Drosophila melanogaster Jra (Transcription factor Jra)

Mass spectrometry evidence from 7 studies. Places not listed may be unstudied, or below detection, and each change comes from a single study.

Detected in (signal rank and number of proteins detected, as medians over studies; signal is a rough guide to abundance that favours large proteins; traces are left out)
S2R+ cells | #1200 of 4200 (1 study)

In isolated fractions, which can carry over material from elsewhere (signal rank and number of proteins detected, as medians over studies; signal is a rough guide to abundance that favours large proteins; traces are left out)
L2-4 cells, final pellet | #470 of 3300 (1 study)
Kc167 cells, nucleus | #510 of 3600 (1 study)
L2-4 cells, chromatin | #820 of 3400 (1 study)
L2-4 cells, membranes | #950 of 3900 (1 study)
L2-4 cells, soluble nuclear extract | #1000 of 3800 (1 study)

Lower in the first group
P. entomophila infection (16 h) vs uninfected, in dissected guts of adult female Drosophila melanogaster: 1.8x (n=5)

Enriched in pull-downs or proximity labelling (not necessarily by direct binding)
poly(A:U) vs poly(U), in nucleic acid affinity pull-downs from lysates of Drosophila melanogaster S2 cells: 3.8x (n=3)
double-stranded ISD vs single-stranded ISD DNA, in nucleic acid affinity pull-downs from lysates of Drosophila melanogaster S2 cells: 10x (n=3)
detour:GFP pull-down vs GFP alone, in anti-GFP pull-downs from Drosophila S2 cells vs anti-GFP pull-downs from Drosophila S2 cells expressing GFP: quantified only in detour:GFP (n=3)
hangover-GFP anti-GFP IP vs untagged control anti-GFP IP, in nuclear extracts of Drosophila S2 cells: 2.2x (n=3)